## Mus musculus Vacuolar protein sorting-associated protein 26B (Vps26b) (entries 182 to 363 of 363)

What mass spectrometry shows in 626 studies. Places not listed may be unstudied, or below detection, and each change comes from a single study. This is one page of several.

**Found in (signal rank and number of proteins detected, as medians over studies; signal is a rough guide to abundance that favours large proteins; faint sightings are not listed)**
peritoneal mast cells | no. 2000 of 4700 (1 study)
retinal progenitor cells | no. 2000 of 4700 (1 study)
peritoneal exudate cells | no. 2000 of 4700 (1 study)
RAW264.7 cells | no. 2100 of 5100 (4 studies, 730 to 2800)
Neuro-2a cells | no. 2500 of 7200 (2 studies, 2500 to 2600)
saliva | no. 1600 of 2700 (1 study)
neural stem cells | no. 1900 of 4000 (3 studies, 1900 to 2000)
ovary | no. 2500 of 6900 (2 studies, 2400 to 2600)
MEF cells | no. 2200 of 5100 (1 study)
MutuDC cells | no. 2500 of 6400 (1 study)
lung adenocarcinoma cells | no. 2300 of 5500 (1 study)
liver | no. 2200 of 5300 (66 studies, middle half 1800 to 2700)
cardiomyocytes | no. 2300 of 5800 (2 studies, 2300 to 2400)
lung tumor-derived cells | no. 1400 of 2000 (1 study)
BMA3.1A7 cells | no. 2300 of 5500 (1 study)
MPC3 cells | no. 1600 of 2500 (1 study)
cecum | no. 2000 of 4200 (1 study)
muscle stem cells | no. 2400 of 5900 (2 studies, 2300 to 2500)
MH22a cells | no. 2500 of 6300 (1 study)
Hoxb8 progenitor cells | no. 2200 of 4800 (1 study)
back skin | no. 1900 of 3600 (1 study)
hepatocytes | no. 2300 of 5300 (4 studies, 1200 to 3700)
blood basophils | no. 1900 of 3700 (1 study)
skin | no. 1700 of 2700 (3 studies, 1200 to 1900)
KPK cells | no. 1900 of 3700 (1 study)
colon | no. 2100 of 4400 (8 studies, middle half 2000 to 2400)
bone marrow-derived macrophages (Mus musculus with Mycobacterium avium) | no. 1500 of 2100 (1 study)
immortalized bone marrow-derived macrophages | no. 2300 of 5100 (3 studies, 1700 to 2400)
pancreatic cancer cells | no. 2700 of 7100 (1 study)
KP-1 cells | no. 1900 of 3600 (1 study)
mini-oocytes | no. 2500 of 6000 (1 study)
pelvis | no. 2600 of 6100 (1 study)
induced regulatory T cells | no. 2000 of 3800 (1 study)
intestinal organoids | no. 2400 of 5300 (2 studies)
left ventricle | no. 2300 of 4900 (4 studies, 1600 to 3100)
intestine | no. 2900 of 7600 (3 studies, 1400 to 3300)
C2C12 myotubes | no. 2500 of 5400 (2 studies, 2000 to 2900)
soleus muscle | no. 2400 of 4900 (4 studies, 2100 to 2500)
spermatogonia | no. 2600 of 5900 (2 studies, 2200 to 3000)
testis | no. 2900 of 7200 (5 studies, 2400 to 4100)
femur | no. 2700 of 6200 (1 study)
lymph node fibroblastic reticular cells | no. 1800 of 2800 (1 study)
heart | no. 2400 of 4700 (17 studies, middle half 2200 to 2700)
embryo | no. 2600 of 5700 (1 study)
colon (Mus musculus with Citrobacter rodentium) | no. 2400 of 4700 (1 study)
spermatocytes | no. 2900 of 7000 (1 study)
bEnd.3 cells | no. 2600 of 5300 (2 studies, 2400 to 2700)
lineage-negative bone marrow cells | no. 2200 of 4000 (1 study)
RAW264.7 cells (Mus musculus with Streptococcus suis) | no. 1900 of 2800 (1 study)
muscle | no. 2100 of 3500 (1 study)
left atrium | no. 2600 of 5300 (2 studies, 2300 to 2800)
cortical GFP-negative cells | no. 2200 of 3900 (2 studies, 1800 to 2600)
gastruloids | no. 2500 of 5000 (1 study)
embryonic stem cells | no. 2700 of 5700 (16 studies, middle half 2100 to 3100)
GT1-7 cells | no. 2200 of 3700 (1 study)
kidney medullary cells | no. 2300 of 4200 (1 study)
preMegE bone marrow progenitors | no. 2400 of 4200 (1 study)
skeletal muscle | no. 2200 of 3700 (8 studies, middle half 1800 to 2400)
gastrocnemius muscle | no. 2400 of 4100 (3 studies, 1800 to 2400)
primary myoblasts | no. 2800 of 6000 (1 study)
iKras PDAC cells | no. 2700 of 5100 (1 study)
right atrium | no. 2800 of 5500 (2 studies, 2400 to 3200)
distal colon | no. 2900 of 6000 (1 study)
ileum | no. 3000 of 6100 (1 study)
LLC cells | no. 2800 of 5500 (1 study)
macrophages | no. 2800 of 5500 (2 studies, 2000 to 3600)
lens | no. 2100 of 3100 (2 studies)
preCFU-E bone marrow progenitors | no. 2500 of 4400 (1 study)
gastric epithelial cells | no. 2500 of 4400 (1 study)
liver-recruited macrophages | no. 2600 of 4600 (1 study)
right ventricle | no. 2700 of 4900 (3 studies, 1500 to 3200)
proximal colon | no. 3000 of 5900 (1 study)
colon epithelial cells | no. 2900 of 5800 (4 studies, 2000 to 4100)
sperm | no. 2600 of 4200 (1 study)
kidney tubules | no. 3100 of 6100 (2 studies, 2900 to 3400)
CLU177 cells | no. 2600 of 4100 (1 study)
cancer-associated fibroblasts | no. 3100 of 5500 (1 study)
ML-1 cells | no. 3500 of 7000 (1 study)
mast cells | no. 3400 of 6600 (1 study)
J774A.1 cells | no. 3300 of 5900 (1 study)
mIMCD3 cells | no. 3300 of 5400 (1 study)
immortalized macrophages | no. 3200 of 4900 (1 study)
intestinal epithelial cells | no. 3900 of 7300 (1 study)
colon epithelium (Mus musculus with Citrobacter rodentium) | no. 3800 of 6300 (1 study)
round spermatids | no. 4200 of 7000 (1 study)
B cells | no. 4400 of 7500 (1 study)
E0771 cells | no. 4100 of 6000 (1 study)

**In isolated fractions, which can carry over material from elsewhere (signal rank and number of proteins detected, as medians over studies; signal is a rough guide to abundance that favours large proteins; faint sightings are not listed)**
cortical neuron neurites, neurites | no. 370 of 4500 (1 study)
brain microvessels, microvascular fragments | no. 620 of 9100 (1 study)
retina, membranes | no. 520 of 4200 (1 study)
cortical neuron soma, soma | no. 670 of 5800 (1 study)
cerebral cortex, synaptoneurosomes | no. 820 of 8600 (1 study)
hippocampus, cytosol | no. 790 of 7800 (1 study)
frontal cortex, synaptosomes | no. 500 of 3000 (1 study)
RAW264.7 cells, phagosomes | no. 560 of 2800 (1 study)
cerebral cortex, synaptosomes | no. 860 of 6400 (2 studies, 770 to 960)
cortical cultures, culture medium (Mus musculus with Human alphaherpesvirus 1) | no. 550 of 2600 (1 study)
bone marrow neutrophils, neutrophil extracellular traps | no. 750 of 4600 (1 study)
cerebral cortex, cytosol | no. 990 of 8200 (1 study)
hippocampus, synaptosomes | no. 800 of 5000 (3 studies, 720 to 1100)
synaptosomes | no. 690 of 3000 (1 study)
bone marrow-derived dendritic cells, phagosomes | no. 650 of 2300 (1 study)
cortical cultures, culture medium | no. 690 of 2500 (1 study)
brain, membranes | no. 890 of 4000 (2 studies, 830 to 950)
gonadal white adipocytes, culture medium | no. 1300 of 6900 (1 study)
bone marrow neutrophils, neutrophil extracellular traps (Mus musculus with SFTS virus) | no. 990 of 4200 (1 study)
liver, extracellular matrix | no. 810 of 2800 (1 study)
brain endothelial cells, extracellular vesicles | no. 1100 of 4900 (1 study)
bone marrow, cytoplasm | no. 1300 of 7300 (1 study)
mesothelial cells, membranes | no. 1200 of 6000 (1 study)
brain, synaptoneurosomes | no. 1000 of 4300 (1 study)
embryonic fibroblasts, membranes | no. 970 of 3700 (1 study)
small intestinal epithelial cells, cytosol | no. 1100 of 4900 (1 study)
astrocytes, culture medium | no. 940 of 3400 (1 study)
striatum, synaptosomes | no. 1500 of 7800 (1 study)
heart left ventricle, soluble fraction | no. 1300 of 5500 (1 study)
C2C12 cells, cytoplasm | no. 1600 of 6900 (1 study)
liver, cytoplasm | no. 1700 of 6600 (1 study)
lung, nuclear extract | no. 1800 of 7400 (1 study)
bone marrow, membranes | no. 2200 of 8500 (1 study)

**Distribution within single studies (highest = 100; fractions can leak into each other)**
brain 100, kidney 57, liver 43
thymus 100, lung 51, spleen 27, kidney 13
cultured microglia 100, BV-2 cells 54, microglia 46
brain 100, subcutaneous white adipose tissue 67, gonadal adipose tissue 62, lung 51, down to small intestine 27
dorsal spinal cord 100, sciatic nerve 66, dorsal root ganglion 44, paw skin 42
fractions of neural stem cells: cytosol 100, whole 63, nucleus 32
fractions of 4T1 cells: large extracellular vesicles 100, 2800 g pellet 71, blebbisomes 70, small extracellular vesicles 53, down to motile vesicles 22

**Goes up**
splenic follicular B cells from mice, sorted and activated in culture with anti-IgM and IL-4 for 24 h; Myc knockout vs control: 1.7× (n=3)
B cells purified from lymph nodes of adult C57BL/6 mice; anti-CD40 (40 h) vs naive: 1.5× (n=3)
B cells purified from lymph nodes of adult C57BL/6 mice; anti-CD40 + IL-4 (40 h) vs naive: 2.9× (n=3)
B cells purified from lymph nodes of adult C57BL/6 mice; anti-IgM (40 h) vs naive: 2.4× (n=3)
B cells purified from lymph nodes of adult C57BL/6 mice; anti-IgM + anti-CD40 (40 h) vs naive: 2.3× (n=3); this study has 2 more such comparisons
single pre-implantation mouse embryos; mTOR inhibitor (5 days) vs normal E4.5: 1.6× (n=4)
mouse embryonic fibroblasts and early iPSC colonies during reprogramming with Yamanaka factors; day 3 vs day 0 of reprogramming, CYLD-deficient: 1.5× (n=3)
mouse embryonic stem cells (E14TG2a) differentiated towards epiblast-like cells; 72 h of epiblast-like cell induction vs untreated: 1.6× (n=4)
neutrophils differentiated from mouse Hoxb8 cells for 4 days vs mouse Hoxb8 cell-derived progenitors, before differentiation; day 4 neutrophils vs day 0 progenitors, control cells: 3× (n=3)
neocortex lysate of CD-1 mice; E15.5 vs E14: 1.5× (n=3)
primary hepatocytes isolated from liver of adult male C57BL/6NTac mice and 2D-cultured vs liver of adult male C57BL/6NTac mice; 24 h 2D culture of primary hepatocytes vs whole liver: 4.2× (n=8)
sorted male germ cells from mouse testis; round spermatids vs late diplotene spermatocytes: 1.6× (n=3)
testis of 11-month-old male mice; human aromatase overexpression (AROM+) vs wild type: 1.7× (n=3)
testis of six-week-old male C57 mice; NHWD870 (4 mg/kg, 3 weeks) vs untreated: 1.5× (n=3)

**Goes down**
EpCAM+ colonic epithelial cells sorted from distal colon of C57BL/6 mice; wild-type C. rodentium-attached cells (6 dpi) vs uninfected: 1.9× (n=3)
EpCAM+ colonic epithelial cells sorted from distal colon of C57BL/6 mice; CRM12 C. rodentium-attached cells (6 dpi) vs uninfected: 1.8× (n=3)
mouse embryonic fibroblasts and early iPSC colonies during reprogramming with Yamanaka factors; CYLD-deficient vs wild-type, day 4 of reprogramming: 2.1× (n=3)
immortalized mouse macrophages with CRISPR MARCKS knockout; LPS (24 h) vs untreated, in MARCKS knockout cells: 2.5× (n=3)
intestinal epithelial cells isolated from the colon of mice; wild-type Citrobacter rodentium infection vs uninfected: 1.4× (n=2)
leukemia stem cell-enriched GFP+Kit+ bone marrow cells from mice transplanted with LSK cells transduced with an oncogene; AML1-ETO-driven vs MLL-AF9-driven leukemia: 2× (n=4)
liver of mice; liver-specific Lonp1 knockout vs wild type: 1.5× (n=3)

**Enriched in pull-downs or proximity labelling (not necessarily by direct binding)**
streptavidin pull-downs from medial forebrain bundle of adult mice with APEX2 expressed in dopaminergic neurons; APEX2 labeling vs APEX2-negative control: 2.8× (n=4)
streptavidin pull-downs from ventral midbrain of adult mice with APEX2 expressed in dopaminergic neurons; APEX2 labeling vs APEX2-negative control: 6.5× (n=4)

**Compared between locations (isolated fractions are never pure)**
extracellular vesicles from mouse 4T1 breast cancer cells; MoVes vs small EVs: 2.1× lower (n=3)
extracellular vesicles from mouse 4T1 breast cancer cells; MoVes vs large EVs: 5.1× lower (n=3)
Mus musculus; brain capillary fraction vs whole brain lysate: 3.8× lower (n=4)
Mus musculus; isolated brain endothelial cells vs full brain tissue: 1.8× lower (n=4)
Mus musculus; dorsal spinal cord vs dorsal root ganglia: 2.3× higher (n=6)
Mus musculus; kidney vs brain: 1.8× lower (n=2)
Mus musculus; kidney vs brain: 1.6× lower (n=2)
Mus musculus; liver vs brain: 2.3× lower (n=2)
Mus musculus; liver vs brain: 1.7× lower (n=2)
Mus musculus; lung vs kidney: 3.4× higher (n=3)
Mus musculus nuclear extract; lung vs liver, ZT7: 1.7× higher (n=3)
mouse neural stem cells; nucleus vs whole cell input: 2× lower (n=4)
mouse neural stem cells; nucleus vs cytosol: 3.2× lower (n=4)
Mus musculus T-cell blasts; exosomes vs parental cell lysate: 1.8× higher (n=3)
Mus musculus; thymus vs spleen: 2.8× higher (n=3)

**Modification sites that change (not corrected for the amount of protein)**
S302 phosphorylation (Q8C0E2): ULK1/ULK2 double knockout mouse embryonic fibroblasts; HBSS starvation (1 h) vs fed DMEM, in ULK1-re-expressing cells: 1.6× lower (n=5)
S304 phosphorylation (Q8C0E2): mouse 3T3-L1 adipocytes differentiated in culture; dexamethasone vs untreated, both insulin-stimulated: 6.2× higher (n=4)
S304 phosphorylation (Q8C0E2): mouse 3T3-L1 adipocytes differentiated in culture; antimycin A vs untreated, both insulin-stimulated: 22× higher (n=4)
S304 phosphorylation (Q8C0E2): mouse 3T3-L1 adipocytes differentiated in culture; dexamethasone vs untreated, both unstimulated: 4.7× higher (n=4)
S304 phosphorylation (Q8C0E2): mouse 3T3-L1 adipocytes differentiated in culture; antimycin A vs untreated, both unstimulated: 15× higher (n=4)
S304 phosphorylation (Q8C0E2): quiescent primary lung fibroblasts from mice, grown to confluence in culture; 32 °C vs 37 °C, both in 350 mOsm/l medium: 1.7× lower (n=2)
S311 phosphorylation (Q8C0E2): embryonic hearts of E13.5 mice; Dp1Tyb (three Dyrk1a copies) vs Dp1Tyb with Dyrk1a reduced to two copies: 1.5× higher (n=5)
S334 phosphorylation (Q8C0E2): mouse Ba/F3 pro-B cells expressing JAK2; JAK2 V617F vs wild-type JAK2, both untreated: quantified only in V617F untreated (n=4)
S334 phosphorylation (Q8C0E2): mouse Ba/F3 pro-B cells expressing JAK2; EPO vs untreated, wild-type JAK2: quantified only in WT EPO (n=4)
T325 phosphorylation (Q8C0E2): mouse 3T3-L1 adipocytes differentiated in culture; insulin (100 nM, 10 min) vs no insulin, in control cells: 3.4× higher (n=6)
T325 phosphorylation (Q8C0E2): mouse 3T3-L1 adipocytes differentiated in culture; insulin (100 nM, 10 min) vs no insulin, in TNF-treated cells: 3× higher (n=4)
T325 phosphorylation (Q8C0E2): mouse 3T3-L1 adipocytes differentiated in culture; insulin (100 nM, 10 min) vs no insulin, in MPQ-treated cells: 3.8× higher (n=4)
T325 phosphorylation (Q8C0E2): mouse Ba/F3 pro-B cells expressing JAK2; JAK2 V617F vs wild-type JAK2, both untreated: quantified only in WT untreated (n=4)
T325 phosphorylation (Q8C0E2): mouse Ba/F3 pro-B cells expressing JAK2; EPO vs untreated, wild-type JAK2: quantified only in WT untreated (n=4)
T325 phosphorylation (Q8C0E2): cortex of 4-6 week-old mice; TrkC D240A;D242A knock-in vs wild type: 1.4× higher (n=4)
T325 phosphorylation (Q8C0E2): ULK1/ULK2 double knockout mouse embryonic fibroblasts; HBSS starvation (1 h) vs fed DMEM, in ULK1-re-expressing cells: 1.7× lower (n=5)
Y37 phosphotyrosine (Q8C0E2): mouse NMuMG mammary epithelial cells stably expressing the indicated construct; Fgfr2 lacking exon 18 vs full-length Fgfr2: 1.6× higher (n=3)